## Leucrose

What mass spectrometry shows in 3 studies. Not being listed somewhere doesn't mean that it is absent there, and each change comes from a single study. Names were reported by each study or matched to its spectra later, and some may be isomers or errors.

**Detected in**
- skeletal muscle (Bos taurus) [1 study]
- breast milk (Homo sapiens) [1 study]
- whole plant (Oryza sativa) [1 study]